Metabolites identified in feces of ovariectomized female mice given saline

Female mice had both ovaries removed, which removes their main source of oestrogen and is a standard model of postmenopausal osteoporosis. Starting one week after surgery, they received saline injections into the abdominal cavity twice a week for five weeks. These saline-injected animals were the untreated comparison for mice given the muscle-derived hormone irisin. Fresh fecal pellets were extracted with methanol–water and analysed by reversed-phase liquid chromatography–tandem mass spectrometry, and compounds were named by matching fragment spectra to libraries.

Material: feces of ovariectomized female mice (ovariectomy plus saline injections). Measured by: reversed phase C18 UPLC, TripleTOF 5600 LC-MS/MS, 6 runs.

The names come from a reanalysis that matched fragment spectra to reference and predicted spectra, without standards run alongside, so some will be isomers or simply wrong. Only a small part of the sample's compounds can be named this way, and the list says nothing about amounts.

metabolite	runs_seen_in
12-Ketolithocholic acid	6/6
Cholic acid	6/6
Choline	6/6
Lithocholic acid	6/6
Methionine	6/6
Pantothenic acid	6/6
Proline	6/6
Thymine	6/6
Tryptophan	6/6
Uracil	6/6
Urocanic acid	6/6
Deoxyguanosine	5/6
Equol	5/6
Guanine	5/6
Lumichrome	5/6
Tetrahydroharman-3-carboxylic acid	5/6
Valylproline	5/6
Citrulline	4/6
Enterolactone	4/6
N-Acetylhistamine	4/6
N1-Acetylspermidine	4/6
5'-Methylthioadenosine	3/6
Cytosine	3/6
Diferuloylputrescine	3/6
Glycyl-phenylalanine	3/6
Spermidine	3/6
Arginine	2/6
Dihydrodaidzein	2/6
Methionine sulfoxide	2/6

Several of the identifications are products of gut bacteria. They include the secondary bile acids lithocholic acid and 12-ketolithocholic acid alongside the primary bile acid cholic acid. Equol and dihydrodaidzein arise when bacteria convert soy isoflavones from the chow, and enterolactone when they convert plant lignans. A few other compounds, such as diferuloylputrescine and tetrahydroharman-3-carboxylic acid, most likely come straight from the plant-based diet.